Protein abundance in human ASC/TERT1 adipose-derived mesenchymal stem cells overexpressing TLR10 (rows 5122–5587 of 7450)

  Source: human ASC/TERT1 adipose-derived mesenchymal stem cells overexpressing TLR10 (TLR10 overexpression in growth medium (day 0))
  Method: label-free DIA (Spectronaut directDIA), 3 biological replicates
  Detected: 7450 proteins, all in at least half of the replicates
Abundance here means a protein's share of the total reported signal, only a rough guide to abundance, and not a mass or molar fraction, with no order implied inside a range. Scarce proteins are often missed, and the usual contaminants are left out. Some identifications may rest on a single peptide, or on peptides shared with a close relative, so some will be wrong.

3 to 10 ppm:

| gene name | description |
| --- | --- |
| ACAD10 | Acyl-CoA dehydrogenase family member 10 |
| ACSS1 | Acetyl-coenzyme A synthetase 2-like, mitochondrial |
| AFF4 | AF4/FMR2 family member 4 |
| AGAP1 | Arf-GAP with GTPase, ANK repeat and PH domain-containing protein 1 |
| AIFM2 | Ferroptosis suppressor protein 1 |
| AJUBA | LIM domain-containing protein ajuba |
| AKAP11 | A-kinase anchor protein 11 |
| AKT3 | RAC-gamma serine/threonine-protein kinase |
| ALG10/ALG10B | Dol-P-Glc:Glc(2)Man(9)GlcNAc(2)-PP-Dol alpha-1,2-glucosyltransferase |
| ALG12 | Dol-P-Man:Man(7)GlcNAc(2)-PP-Dol alpha-1,6-mannosyltransferase |
| ALG13 | UDP-N-acetylglucosamine transferase subunit ALG13 |
| ALKBH3 | Alpha-ketoglutarate-dependent dioxygenase alkB homolog 3 |
| ALKBH4 | Alpha-ketoglutarate-dependent dioxygenase alkB homolog 4 |
| ALS2 | Alsin |
| AMACR | Alpha-methylacyl-CoA racemase |
| AMD1 | S-adenosylmethionine decarboxylase proenzyme |
| ANAPC1 | Anaphase-promoting complex subunit 1 |
| ANAPC16 | Anaphase-promoting complex subunit 16 |
| ANK2 | Ankyrin-2 |
| ANKZF1 | tRNA endonuclease ANKZF1 |
| AOX1 | Aldehyde oxidase |
| APAF1 | Apoptotic protease-activating factor 1 |
| APBB1 | Amyloid beta precursor protein binding family B member 1 |
| APH1B | Gamma-secretase subunit APH-1B |
| APOBEC3G | DNA dC->dU-editing enzyme APOBEC-3G |
| ARFGEF2 | Brefeldin A-inhibited guanine nucleotide-exchange protein 2 |
| ARHGAP23 | Rho GTPase-activating protein 23 |
| ARHGAP26 | Rho GTPase-activating protein 26 |
| ARHGEF11 | Rho guanine nucleotide exchange factor 11 |
| ARMC6 | Armadillo repeat-containing protein 6 |
| ARNT | Aryl hydrocarbon receptor nuclear translocator |
| ASCC1 | Activating signal cointegrator 1 complex subunit 1 |
| ATG16L1 | Autophagy-related protein 16-1 |
| ATP11B | Phospholipid-transporting ATPase IF |
| ATP6AP2 | Renin receptor |
| B4GALT4 | Beta-1,4-galactosyltransferase 4 |
| B4GALT7 | Beta-1,4-galactosyltransferase 7 |
| BBS9 | Protein PTHB1 |
| BCAR1 | Breast cancer anti-estrogen resistance protein 1 |
| BCAT2 | Branched-chain-amino-acid aminotransferase, mitochondrial |
| BCR | Breakpoint cluster region protein |
| BIN3 | Bridging integrator 3 |
| BLOC1S6 | Biogenesis of lysosome-related organelles complex 1 subunit 6 |
| BPTF | Nucleosome-remodeling factor subunit BPTF |
| BRAT1 | Integrator complex assembly factor BRAT1 |
| BTAF1 | TATA-binding protein-associated factor 172 |
| BTD | Biotinidase |
| BTN3A3 | Butyrophilin subfamily 3 member A3 |
| C1RL | Complement C1r subcomponent-like protein |
| C2CD5 | C2 domain-containing protein 5 |
| C2orf49 | Ashwin |
| C5orf24 | UPF0461 protein C5orf24 |
| CALCRL | Calcitonin gene-related peptide type 1 receptor |
| CAPN7 | Calpain-7 |
| CASTOR1 | Cytosolic arginine sensor for mTORC1 subunit 1 |
| CCDC117 | Coiled-coil domain-containing protein 117 |
| CCDC51 | Mitochondrial potassium channel |
| CCDC88A | Girdin |
| CCDC90B | Coiled-coil domain-containing protein 90B, mitochondrial |
| CD9 | CD9 antigen |
| CDC26 | Anaphase-promoting complex subunit CDC26 |
| CDC37L1 | Hsp90 co-chaperone Cdc37-like 1 |
| CDKN1B | Cyclin-dependent kinase inhibitor 1B |
| CECR2 | Chromatin remodeling regulator CECR2 |
| CEMIP2 | Cell surface hyaluronidase CEMIP2 |
| CENPV | Centromere protein V |
| CEP170B | Centrosomal protein of 170 kDa protein B |
| CHUK | Inhibitor of nuclear factor kappa-B kinase subunit alpha |
| CIR1 | Corepressor interacting with RBPJ 1 |
| CLCN6 | H(+)/Cl(-) exchange transporter 6 |
| CLEC2B | C-type lectin domain family 2 member B |
| CLN5 | Bis(monoacylglycero)phosphate synthase CLN5 |
| CLP1 | Polyribonucleotide 5'-hydroxyl-kinase Clp1 |
| CLSTN1 | Calsyntenin-1 |
| CNNM4 | Metal transporter CNNM4 |
| CNOT11 | CCR4-NOT transcription complex subunit 11 |
| CNOT4 | CCR4-NOT transcription complex subunit 4 |
| CNOT6L | CCR4-NOT transcription complex subunit 6-like |
| COA4 | Cytochrome c oxidase assembly factor 4 homolog, mitochondrial |
| COIL | Coilin |
| COQ5 | 2-methoxy-6-polyprenyl-1,4-benzoquinol methylase, mitochondrial |
| COQ9 | Ubiquinone biosynthesis protein COQ9, mitochondrial |
| COX19 | Cytochrome c oxidase assembly protein COX19 |
| CPNE8 | Copine-8 |
| CRLF3 | Cytokine receptor-like factor 3 |
| CROT | Peroxisomal carnitine O-octanoyltransferase |
| CRTC2 | CREB-regulated transcription coactivator 2 |
| CSF1 | Macrophage colony-stimulating factor 1 |
| CTU1 | Cytoplasmic tRNA 2-thiolation protein 1 |
| CUEDC1 | CUE domain-containing protein 1 |
| CWC22 | Pre-mRNA-splicing factor CWC22 homolog |
| DAGLB | Diacylglycerol lipase-beta |
| DCAF11 | DDB1- and CUL4-associated factor 11 |
| DCDC1 | Doublecortin domain-containing protein 1 |
| DCK | Deoxycytidine kinase |
| DCP1B | mRNA-decapping enzyme 1B |
| DEGS1 | Sphingolipid delta(4)-desaturase DES1 |
| DENND1A | DENN domain-containing protein 1A |
| DESI1 | Desumoylating isopeptidase 1 |
| DHRSX | Polyprenol dehydrogenase |
| DHX35 | Probable ATP-dependent RNA helicase DHX35 |
| DHX37 | Probable ATP-dependent RNA helicase DHX37 |
| DICER1 | Endoribonuclease Dicer |
| DLGAP4 | Disks large-associated protein 4 |
| DNAJB14 | DnaJ homolog subfamily B member 14 |
| DNAJC30 | DnaJ homolog subfamily C member 30, mitochondrial |
| DOCK6 | Dedicator of cytokinesis protein 6 |
| DPY19L1 | Protein C-mannosyl-transferase DPY19L1 |
| DSE | Dermatan-sulfate epimerase |
| DSP | Desmoplakin |
| EBF2 | Transcription factor COE2 |
| EBF3 | Transcription factor COE3 |
| ECD | Protein ecdysoneless homolog |
| EHMT2 | Histone-lysine N-methyltransferase EHMT2 |
| EIF4ENIF1 | Eukaryotic translation initiation factor 4E transporter |
| ELP4 | Elongator complex protein 4 |
| EP400 | E1A-binding protein p400 |
| EPB41L5 | Band 4.1-like protein 5 |
| ERAL1 | GTPase Era, mitochondrial |
| ERRFI1 | ERBB receptor feedback inhibitor 1 |
| ERVK-19 | Endogenous retrovirus group K member 19 Gag polyprotein |
| ESF1 | ESF1 homolog |
| ETFDH | Electron transfer flavoprotein-ubiquinone oxidoreductase, mitochondrial |
| ETV6 | Transcription factor ETV6 |
| EXTL2 | Exostosin-like 2 |
| FAM118B | Protein FAM118B |
| FAM174A | Membrane protein FAM174A |
| FAM32A | Protein FAM32A |
| FAM3A | Protein FAM3A |
| FASTKD5 | FAST kinase domain-containing protein 5, mitochondrial |
| FAT4 | Protocadherin Fat 4 |
| FBXO3 | F-box only protein 3 |
| FCHSD1 | F-BAR and double SH3 domains protein 1 |
| FER | Tyrosine-protein kinase Fer |
| FEZ2 | Fasciculation and elongation protein zeta-2 |
| FGFR1 | Fibroblast growth factor receptor 1 |
| FLYWCH1 | FLYWCH-type zinc finger-containing protein 1 |
| FNBP4 | Formin-binding protein 4 |
| FOXRED1 | FAD-dependent oxidoreductase domain-containing protein 1 |
| FRAS1 | Extracellular matrix organizing protein FRAS1 |
| FRMD8 | FERM domain-containing protein 8 |
| FSIP2 | Fibrous sheath-interacting protein 2 |
| FYN | Tyrosine-protein kinase Fyn |
| FZD10 | Frizzled-10 |
| FZD6 | Frizzled-6 |
| GAS6 | Growth arrest-specific protein 6 |
| GCA | Grancalcin |
| GCC1 | GRIP and coiled-coil domain-containing protein 1 |
| GCHFR | GTP cyclohydrolase 1 feedback regulatory protein |
| GID4 | Glucose-induced degradation protein 4 homolog |
| GIPC2 | PDZ domain-containing protein GIPC2 |
| GLIPR1 | Glioma pathogenesis-related protein 1 |
| GLT8D2 | Glycosyltransferase 8 domain-containing protein 2 |
| GNPAT | Dihydroxyacetone phosphate acyltransferase |
| GPATCH8 | G patch domain-containing protein 8 |
| GRK6 | G protein-coupled receptor kinase 6 |
| GSTCD | Glutathione S-transferase C-terminal domain-containing protein |
| GXYLT1 | Glucoside xylosyltransferase 1 |
| GYPC | Glycophorin-C |
| HACD2 | Very-long-chain (3R)-3-hydroxyacyl-CoA dehydratase 2 |
| HDAC1 | Histone deacetylase 1 |
| HDHD3 | Haloacid dehalogenase-like hydrolase domain-containing protein 3 |
| HEATR5A | HEAT repeat-containing protein 5A |
| HIRA | Protein HIRA |
| HOXC10 | Homeobox protein Hox-C10 |
| HSD17B7 | 3-keto-steroid reductase/17-beta-hydroxysteroid dehydrogenase 7 |
| IDO1 | Indoleamine 2,3-dioxygenase 1 |
| IFRD1 | Interferon-related developmental regulator 1 |
| IFT172 | Intraflagellar transport protein 172 homolog |
| IFT74 | Intraflagellar transport protein 74 homolog |
| IGFBP6 | Insulin-like growth factor-binding protein 6 |
| INTS3 | Integrator complex subunit 3 |
| INTS6 | Integrator complex subunit 6 |
| IRAK3 | Interleukin-1 receptor-associated kinase 3 |
| ITFG1 | T-cell immunomodulatory protein |
| ITFG2 | KICSTOR complex protein ITFG2 |
| ITPR3 | Inositol 1,4,5-trisphosphate-gated calcium channel ITPR3 |
| KDSR | 3-ketodihydrosphingosine reductase |
| KIAA0930 | Uncharacterized protein KIAA0930 |
| KIAA1143 | Uncharacterized protein KIAA1143 |
| KIAA2012 | Uncharacterized protein KIAA2012 |
| KIF5A | Kinesin heavy chain isoform 5A |
| KIFAP3 | Kinesin-associated protein 3 |
| LCLAT1 | Lysocardiolipin acyltransferase 1 |
| LDLRAP1 | Low density lipoprotein receptor adapter protein 1 |
| LENG9 | Leukocyte receptor cluster member 9 |
| LLPH | Protein LLP homolog |
| LMBRD2 | G-protein coupled receptor-associated protein LMBRD2 |
| LRIF1 | Ligand-dependent nuclear receptor-interacting factor 1 |
| LRRC14 | Leucine-rich repeat-containing protein 14 |
| LYSMD2 | LysM and putative peptidoglycan-binding domain-containing protein 2 |
| MAEA | E3 ubiquitin-protein transferase MAEA |
| MAGI1 | Membrane-associated guanylate kinase, WW and PDZ domain-containing protein 1 |
| MAML2 | Mastermind-like protein 2 |
| MAN1A2 | Mannosyl-oligosaccharide 1,2-alpha-mannosidase IB |
| MAP2 | Microtubule-associated protein 2 |
| MAP2K5 | Dual specificity mitogen-activated protein kinase kinase 5 |
| MAP2K7 | Dual specificity mitogen-activated protein kinase kinase 7 |
| MAP3K4 | Mitogen-activated protein kinase kinase kinase 4 |
| MAP3K5 | Mitogen-activated protein kinase kinase kinase 5 |
| MAPK12 | Mitogen-activated protein kinase 12 |
| MBD1 | Methyl-CpG-binding domain protein 1 |
| MBNL2 | Muscleblind-like protein 2 |
| MCC | Colorectal mutant cancer protein |
| MCOLN1 | Mucolipin-1 |
| MCUB | Calcium uniporter regulatory subunit MCUb, mitochondrial |
| MED14 | Mediator of RNA polymerase II transcription subunit 14 |
| MED23 | Mediator of RNA polymerase II transcription subunit 23 |
| MED4 | Mediator of RNA polymerase II transcription subunit 4 |
| MEF2D | Myocyte-specific enhancer factor 2D |
| METTL16 | RNA N(6)-adenosine-methyltransferase METTL16 |
| MFSD10 | Major facilitator superfamily domain-containing protein 10 |
| MICAL2 | [F-actin]-monooxygenase MICAL2 |
| MICALL2 | MICAL-like protein 2 |
| MLST8 | Target of rapamycin complex subunit LST8 |
| MMP24OS | Protein MMP24OS |
| MNAT1 | CDK-activating kinase assembly factor MAT1 |
| MOCS3 | Adenylyltransferase and sulfurtransferase MOCS3 |
| MPC2 | Mitochondrial pyruvate carrier 2 |
| MPHOSPH10 | U3 small nucleolar ribonucleoprotein protein MPP10 |
| MPHOSPH6 | M-phase phosphoprotein 6 |
| MPP7 | MAGUK p55 subfamily member 7 |
| MPPE1 | Metallophosphoesterase 1 |
| MRM3 | rRNA methyltransferase 3, mitochondrial |
| MRPL51 | Large ribosomal subunit protein mL51 |
| MRPL54 | Large ribosomal subunit protein mL54 |
| MSR1 | Macrophage scavenger receptor types I and II |
| MSTO1 | Protein misato homolog 1 |
| MTM1 | Myotubularin |
| MTMR1 | Phosphatidylinositol-3-phosphate phosphatase MTMR1 |
| MTMR14 | Phosphatidylinositol-3,5-bisphosphate 3-phosphatase MTMR14 |
| MTPAP | Poly(A) RNA polymerase, mitochondrial |
| MVB12A | Multivesicular body subunit 12A |
| MZT1 | Mitotic-spindle organizing protein 1 |
| NAA80 | N-alpha-acetyltransferase 80 |
| NAPRT | Nicotinate phosphoribosyltransferase |
| NCALD | Neurocalcin-delta |
| NCK2 | Cytoplasmic protein NCK2 |
| NCOA3 | Nuclear receptor coactivator 3 |
| NEDD1 | Protein NEDD1 |
| NEK3 | Serine/threonine-protein kinase Nek3 |
| NFIA | Nuclear factor 1 A-type |
| NFIB | Nuclear factor 1 B-type |
| NFKBIE | NF-kappa-B inhibitor epsilon |
| NKIRAS2 | NF-kappa-B inhibitor-interacting Ras-like protein 2 |
| NLRX1 | NLR family member X1 |
| NME4 | Nucleoside diphosphate kinase, mitochondrial |
| NOB1 | RNA-binding protein NOB1 |
| NOL12 | Nucleolar protein 12 |
| NOP9 | Nucleolar protein 9 |
| NR2F2 | COUP transcription factor 2 |
| NRF1 | Nuclear respiratory factor 1 |
| NRM | Nurim |
| NRP2 | Neuropilin-2 |
| NRXN2 | Neurexin-2 |
| NSMCE2 | E3 SUMO-protein ligase NSE2 |
| NT5DC1 | 5'-nucleotidase domain-containing protein 1 |
| NTAN1 | Protein N-terminal asparagine amidohydrolase |
| NUP42 | Nucleoporin NUP42 |
| OARD1 | ADP-ribose glycohydrolase OARD1 |
| OBSL1 | Obscurin-like protein 1 |
| OLFML2A | Olfactomedin-like protein 2A |
| ORC4 | Origin recognition complex subunit 4 |
| OS9 | Protein OS-9 |
| OSBPL10 | Oxysterol-binding protein-related protein 10 |
| PABIR1 | PPP2R1A-PPP2R2A-interacting phosphatase regulator 1 |
| PACS2 | Phosphofurin acidic cluster sorting protein 2 |
| PAFAH2 | Platelet-activating factor acetylhydrolase 2, cytoplasmic |
| PAIP2 | Polyadenylate-binding protein-interacting protein 2 |
| PARG | Poly(ADP-ribose) glycohydrolase |
| PARP16 | Protein mono-ADP-ribosyltransferase PARP16 |
| PARVB | Beta-parvin |
| PAXBP1 | PAX3- and PAX7-binding protein 1 |
| PCDHGC3 | Protocadherin gamma-C3 |
| PDZD11 | PDZ domain-containing protein 11 |
| PEX19 | Peroxisomal biogenesis factor 19 |
| PGK2 | Phosphoglycerate kinase 2 |
| PHF2 | Lysine-specific demethylase PHF2 |
| PHF23 | PHD finger protein 23 |
| PHF6 | PHD finger protein 6 |
| PHKA1 | Phosphorylase b kinase regulatory subunit alpha, skeletal muscle isoform |
| PHLDA3 | Pleckstrin homology-like domain family A member 3 |
| PIGN | GPI ethanolamine phosphate transferase 1 |
| PLCL2 | Inactive phospholipase C-like protein 2 |
| PLEKHA1 | Pleckstrin homology domain-containing family A member 1 |
| PLEKHM2 | Pleckstrin homology domain-containing family M member 2 |
| PLPP3 | Phospholipid phosphatase 3 |
| POLR2L | DNA-directed RNA polymerases I, II, and III subunit RPABC5 |
| POLR3A | DNA-directed RNA polymerase III subunit RPC1 |
| POLR3D | DNA-directed RNA polymerase III subunit RPC4 |
| POLR3H | DNA-directed RNA polymerase III subunit RPC8 |
| POLR3K | DNA-directed RNA polymerase III subunit RPC10 |
| POMGNT2 | Protein O-linked-mannose beta-1,4-N-acetylglucosaminyltransferase 2 |
| POSTN | Periostin |
| PPP2R3A | Serine/threonine-protein phosphatase 2A regulatory subunit B'' subunit alpha |
| PPT2 | Lysosomal thioesterase PPT2 |
| PRKAR1B | cAMP-dependent protein kinase type I-beta regulatory subunit |
| PRMT6 | Protein arginine N-methyltransferase 6 |
| PRR14 | Proline-rich protein 14 |
| PSME3IP1 | PSME3-interacting protein |
| PTPN13 | Tyrosine-protein phosphatase non-receptor type 13 |
| PTPRK | Receptor-type tyrosine-protein phosphatase kappa |
| PTPRM | Receptor-type tyrosine-protein phosphatase mu |
| PYGO2 | Pygopus homolog 2 |
| QPRT | Nicotinate-nucleotide pyrophosphorylase [carboxylating] |
| QSOX2 | Sulfhydryl oxidase 2 |
| R3HDM1 | R3H domain-containing protein 1 |
| RAB28 | Ras-related protein Rab-28 |
| RAB35 | Ras-related protein Rab-35 |
| RAB43 | Ras-related protein Rab-43 |
| RAB6B | Ras-related protein Rab-6B |
| RAF1 | RAF proto-oncogene serine/threonine-protein kinase |
| RALBP1 | RalA-binding protein 1 |
| RANBP10 | Ran-binding protein 10 |
| RANBP6 | Ran-binding protein 6 |
| RAP2A | Ras-related protein Rap-2a |
| RAPGEF6 | Rap guanine nucleotide exchange factor 6 |
| RASSF8 | Ras association domain-containing protein 8 |
| RBM15B | Putative RNA-binding protein 15B |
| RBM33 | RNA-binding protein 33 |
| RBPJ | Recombining binding protein suppressor of hairless |
| RC3H1 | Roquin-1 |
| REL | Proto-oncogene c-Rel |
| RELL1 | RELT-like protein 1 |
| RFC1 | Replication factor C subunit 1 |
| RGL2 | Ral guanine nucleotide dissociation stimulator-like 2 |
| RGP1 | RAB6A-GEF complex partner protein 2 |
| RGS20 | Regulator of G-protein signaling 20 |
| RGS3 | Regulator of G-protein signaling 3 |
| RHBDD2 | Rhomboid domain-containing protein 2 |
| RHOBTB3 | Rho-related BTB domain-containing protein 3 |
| RLIG1 | RNA ligase 1 |
| RMC1 | Regulator of MON1-CCZ1 complex |
| RMND5A | E3 ubiquitin-protein transferase RMND5A |
| RNF170 | E3 ubiquitin-protein ligase RNF170 |
| RNF26 | E3 ubiquitin-protein ligase RNF26 |
| RNF40 | E3 ubiquitin-protein ligase BRE1B |
| RPL22L1 | Ribosomal protein eL22-like |
| RPP40 | Ribonuclease P protein subunit p40 |
| RPS6KB2 | Ribosomal protein S6 kinase beta-2 |
| RPUSD2 | Pseudouridylate synthase RPUSD2 |
| RRM2 | Ribonucleoside-diphosphate reductase subunit M2 |
| RSF1 | Remodeling and spacing factor 1 |
| RXRA | Retinoic acid receptor RXR-alpha |
| RYBP | RING1 and YY1-binding protein |
| SAMD1 | Sterile alpha motif domain-containing protein 1 |
| SAP130 | Histone deacetylase complex subunit SAP130 |
| SAP30BP | SAP30-binding protein |
| SAP30L | Histone deacetylase complex subunit SAP30L |
| SAV1 | Protein salvador homolog 1 |
| SBF1 | Myotubularin-related protein 5 |
| SBNO1 | Protein strawberry notch homolog 1 |
| SCAF11 | Protein SCAF11 |
| SCAP | Sterol regulatory element-binding protein cleavage-activating protein |
| SDAD1 | Protein SDA1 homolog |
| SDHAF2 | Succinate dehydrogenase assembly factor 2, mitochondrial |
| SDR39U1 | Epimerase family protein SDR39U1 |
| SEC14L1 | SEC14-like protein 1 |
| SELENOT | Thioredoxin reductase-like selenoprotein T |
| SENP1 | Sentrin-specific protease 1 |
| SESN3 | Sestrin-3 |
| SFSWAP | Splicing factor, suppressor of white-apricot homolog |
| SFXN2 | Sideroflexin-2 |
| SFXN4 | Sideroflexin-4 |
| SH2B1 | SH2B adapter protein 1 |
| SHISA4 | Protein shisa-4 |
| SIAE | Sialate O-acetylesterase |
| SIL1 | Nucleotide exchange factor SIL1 |
| SIRT5 | NAD-dependent protein deacylase sirtuin-5, mitochondrial |
| SLC25A15 | Mitochondrial ornithine transporter 1 |
| SLC27A4 | Long-chain fatty acid transport protein 4 |
| SLC30A7 | Zinc transporter 7 |
| SLC30A9 | Proton-coupled zinc antiporter SLC30A9, mitochondrial |
| SLC35F6 | Solute carrier family 35 member F6 |
| SLC38A10 | Solute carrier family 38 member 10 |
| SLC41A1/SLC41A3/SLC41A2 | Solute carrier family 41 member 1 |
| SMARCAL1 | SWI/SNF-related matrix-associated actin-dependent regulator of chromatin subfamily A-like protein 1 |
| SMIM29 | Small integral membrane protein 29 |
| SMYD3 | Histone-lysine N-methyltransferase SMYD3 |
| SOAT1 | Sterol O-acyltransferase 1 |
| SORBS1 | Sorbin and SH3 domain-containing protein 1 |
| SPATA31D1 | Spermatogenesis-associated protein 31D1 |
| SRPK1 | SRSF protein kinase 1 |
| SRPK2 | SRSF protein kinase 2 |
| STX16 | Syntaxin-16 |
| STX2 | Syntaxin-2 |
| SUCO | SUN domain-containing ossification factor |
| SUFU | Suppressor of fused homolog |
| SUGP1 | SURP and G-patch domain-containing protein 1 |
| SVEP1 | Sushi, von Willebrand factor type A, EGF and pentraxin domain-containing protein 1 |
| SYNC | Syncoilin |
| TAB2 | TGF-beta-activated kinase 1 and MAP3K7-binding protein 2 |
| TAF7 | Transcription initiation factor TFIID subunit 7 |
| TARBP2 | RISC-loading complex subunit TARBP2 |
| TBC1D2 | TBC1 domain family member 2A |
| TBCK | TBC domain-containing protein kinase-like protein |
| TCTN3 | Tectonic-3 |
| TDRD7 | Tudor domain-containing protein 7 |
| TEAD1 | Transcriptional enhancer factor TEF-1 |
| TECPR2 | Tectonin beta-propeller repeat-containing protein 2 |
| TENM3 | Teneurin-3 |
| TEX15 | Testis-expressed protein 15 |
| TEX2 | Testis-expressed protein 2 |
| TFAM | Transcription factor A, mitochondrial |
| TGFB1 | Transforming growth factor beta-1 proprotein |
| TGS1 | Trimethylguanosine synthase |
| THAP11 | THAP domain-containing protein 11 |
| THEM4 | Acyl-coenzyme A thioesterase THEM4 |
| TIMMDC1 | Complex I assembly factor TIMMDC1, mitochondrial |
| TMEM135 | Transmembrane protein 135 |
| TMEM160 | Transmembrane protein 160 |
| TMEM168 | Transmembrane protein 168 |
| TMEM222 | Transmembrane protein 222 |
| TMEM231 | Transmembrane protein 231 |
| TMEM63A | Mechanosensitive cation channel TMEM63A |
| TNFAIP8 | Tumor necrosis factor alpha-induced protein 8 |
| TOX4 | TOX high mobility group box family member 4 |
| TRAF3 | TNF receptor-associated factor 3 |
| TRAPPC5 | Trafficking protein particle complex subunit 5 |
| TRAPPC8 | Trafficking protein particle complex subunit 8 |
| TRDMT1 | tRNA (cytosine(38)-C(5))-methyltransferase |
| TREX1 | Three-prime repair exonuclease 1 |
| TRMT5 | tRNA (guanine(37)-N(1))-methyltransferase |
| TRRAP | Transformation/transcription domain-associated protein |
| TSR3 | 18S rRNA aminocarboxypropyltransferase |
| TTI1 | TELO2-interacting protein 1 homolog |
| TTYH3 | Protein tweety homolog 3 |
| TUBGCP4 | Gamma-tubulin complex component 4 |
| TUBGCP6 | Gamma-tubulin complex component 6 |
| TVP23C/TVP23B | Golgi apparatus membrane protein TVP23 homolog C |
| TYMS | Thymidylate synthase |
| UBALD1 | UBA-like domain-containing protein 1 |
| UBL3 | Ubiquitin-like protein 3 |
| UHRF2 | E3 ubiquitin-protein ligase UHRF2 |
| ULK1 | Serine/threonine-protein kinase ULK1 |
| URB1 | Nucleolar pre-ribosomal-associated protein 1 |
| USP13 | Ubiquitin carboxyl-terminal hydrolase 13 |
| USP32 | Ubiquitin carboxyl-terminal hydrolase 32 |
| UTP11 | Probable U3 small nucleolar RNA-associated protein 11 |
| UTP23 | rRNA-processing protein UTP23 homolog |
| VARS2 | Valine--tRNA ligase, mitochondrial |
| VAV2 | Guanine nucleotide exchange factor VAV2 |
| VMA12 | Vacuolar ATPase assembly protein VMA12 |
| VRK2 | Serine/threonine-protein kinase VRK2 |
| WAC | WW domain-containing adapter protein with coiled-coil |
| WARS2 | Tryptophan--tRNA ligase, mitochondrial |
| WASF3 | Actin-binding protein WASF3 |
| WDR41 | WD repeat-containing protein 41 |
| WDR45 | WD repeat domain phosphoinositide-interacting protein 4 |
| WDR47 | WD repeat-containing protein 47 |
| WDR7 | WD repeat-containing protein 7 |
| WNT5A | Protein Wnt-5a |
| WRAP53 | Telomerase Cajal body protein 1 |
| XAB2 | Pre-mRNA-splicing factor SYF1 |
| XPA | DNA repair protein complementing XP-A cells |
| XPC | DNA repair protein complementing XP-C cells |
| XPNPEP3 | Xaa-Pro aminopeptidase 3 |
| XYLT2 | Xylosyltransferase 2 |
| YJU2 | Splicing factor YJU2 |
| YRDC | Threonylcarbamoyl-AMP synthase |
| ZDHHC13 | Palmitoyltransferase ZDHHC13 |
| ZDHHC17 | Palmitoyltransferase ZDHHC17 |
| ZEB1 | Zinc finger E-box-binding homeobox 1 |
| ZFP36L1 | mRNA decay activator protein ZFP36L1 |
| ZNF800 | Zinc finger protein 800 |
| ZZEF1 | Zinc finger ZZ-type and EF-hand domain-containing protein 1 |